== Id1 DNA-binding protein inhibitor ID-1, Mus musculus ==

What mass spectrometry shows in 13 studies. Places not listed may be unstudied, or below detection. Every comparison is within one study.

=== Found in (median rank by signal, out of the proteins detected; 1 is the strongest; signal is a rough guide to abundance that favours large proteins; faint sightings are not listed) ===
• muscle stem cells	#3500 of 6900 (1 study)
• embryonic stem cells	#3700 of 5600 (2 studies, 3300 to 4100)
• posterior presomitic mesoderm	#4600 of 7800 (1 study)
• neural progenitor cells	#4200 of 6300 (1 study)
• NIH-3T3 cells	#4500 of 6800 (1 study)
• embryonic fibroblasts	#4800 of 7700 (3 studies, 4400 to 5800)
• anterior presomitic mesoderm	#5300 of 7500 (1 study)

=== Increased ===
• mouse E14Tg2a embryonic stem cells | 2iL to serum/LIF for 1 day vs 2iL | quantified only in SL day 1 (n=3)
• mouse embryonic stem cell-derived gastruloids | 120 h vs 0 h | quantified only in 120 h (n=3)
• subcutaneous white adipose tissue of male C57BL/6J mice | cold (5 °C) vs thermoneutral (30 °C), 3 weeks | 2.8× (n=5)

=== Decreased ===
• mouse Hepa1-6 hepatoma cells | 6-AN/Cys@ZIF-8 (24 h) vs untreated | 2× (n=4)
• Lin-negative leukemia stem cells sorted from spleens of leukemic mice | Slc6a6 (TauT) knockout vs wild type | 3× (n=5)